NM_140022.1 (Ubiquitin-protein ligase E3B), Drosophila melanogaster

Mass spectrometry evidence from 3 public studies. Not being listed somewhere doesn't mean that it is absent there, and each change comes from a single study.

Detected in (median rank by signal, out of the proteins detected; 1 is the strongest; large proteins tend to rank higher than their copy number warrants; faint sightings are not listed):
* prepupa: no. 4500 of 6900 (1 study)

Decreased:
* salm knockdown vs wild type — indirect flight muscles of adult Drosophila melanogaster — 2.3-fold (n=2)

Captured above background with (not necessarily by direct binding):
* detour:GFP pull-down vs GFP alone — anti-GFP pull-downs from Drosophila S2 cells vs anti-GFP pull-downs from Drosophila S2 cells expressing GFP — quantified only in detour:GFP (n=3)